Cricetulus griseus I79_008476, Thioredoxin domain-containing protein 5

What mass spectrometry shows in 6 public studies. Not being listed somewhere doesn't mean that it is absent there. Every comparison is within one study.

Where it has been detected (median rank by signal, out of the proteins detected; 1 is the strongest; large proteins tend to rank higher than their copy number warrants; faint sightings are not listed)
  CHO-K1GS cells	#150 of 4700 (1 study)
  CHO-K1 cells	#490 of 3700 (4 studies, 180 to 600)

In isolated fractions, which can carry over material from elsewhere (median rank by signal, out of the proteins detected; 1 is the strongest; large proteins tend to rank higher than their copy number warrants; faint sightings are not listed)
  CHO cells, subcellular fractions pooled	#200 of 4600 (1 study)
  CHO cells, culture medium	#350 of 1400 (1 study)

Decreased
  non-antibody-producing CHO-K1GS cells grown in shake-flask culture; stationary phase (168 h) vs exponential growth phase (96 h): 1.6x (n=4)